== Abcc3 (ATP-binding cassette sub-family C member 3) in Rattus norvegicus ==

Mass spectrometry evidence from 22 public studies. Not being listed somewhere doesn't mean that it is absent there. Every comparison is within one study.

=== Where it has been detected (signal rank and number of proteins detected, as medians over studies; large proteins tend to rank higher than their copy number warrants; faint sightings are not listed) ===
* bone marrow mesenchymal stromal cells  rank 740 of 7300 (1 study)
* biotube graft  rank 720 of 1600 (1 study)
* neocortex  rank 1100 of 3300 (1 study)
* INS-1 832/13 cells  rank 1400 of 3200 (1 study)
* spinal cord  rank 1800 of 4800 (2 studies, 1400 to 2200)
* kidney  rank 2400 of 7300 (3 studies, 1500 to 3600)
* neurointermediate lobe of pituitary  rank 2600 of 7400 (2 studies, 2000 to 3300)
* INS-1E cells  rank 3200 of 10000 (1 study)
* kidney tubules  rank 2800 of 5900 (1 study)
* glomerulus  rank 2900 of 6200 (1 study)
* liver  rank 2200 of 3300 (2 studies, 2100 to 2200)
* heart  rank 3000 of 5500 (2 studies, 1500 to 4500)
* INS-1 cells  rank 3200 of 5000 (1 study)
* hippocampus  rank 3700 of 6500 (2 studies, 1300 to 6100)
* NR8383 cells  rank 4200 of 6000 (1 study)

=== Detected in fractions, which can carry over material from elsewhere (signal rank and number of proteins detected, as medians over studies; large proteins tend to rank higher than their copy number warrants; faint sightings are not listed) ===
* L6 myoblasts, membranes  rank 1200 of 6200 (1 study)
* INS-1E cells, membranes  rank 1900 of 9300 (1 study)
* INS-1E cells, nucleus  rank 2000 of 9300 (1 study)

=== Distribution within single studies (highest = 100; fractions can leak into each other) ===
* fractions of INS-1E cells: nucleus 100, membranes 87, whole 45, cytoplasm 4

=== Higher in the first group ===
* NHE6 knockout vs wild type — hippocampus of 8.5-month-old male rats — 1.5-fold (n=7)
* high-dose disulfiram vs control diet — liver of adult male Sprague-Dawley rats fed a standard diet — 1.7-fold (n=8)

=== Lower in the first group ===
* 3 days of differentiation vs undifferentiated myoblasts — membrane-enriched fraction of rat L6 myoblast cell line differentiated into myotubes — 1.6-fold (n=3)
* 7-day myotubes vs undifferentiated myoblasts — membrane-enriched fraction of rat L6 myoblast cell line differentiated into myotubes — 2.1-fold (n=3)

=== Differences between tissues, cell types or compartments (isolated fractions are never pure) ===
* cytoplasm vs total lysate — Rattus norvegicus INS-1E cells — 15-fold lower (n=3)
* membrane fraction vs total lysate — Rattus norvegicus INS-1E cells — 1.5-fold higher (n=3)
* nucleus vs total lysate — Rattus norvegicus INS-1E cells — 2.1-fold higher (n=3)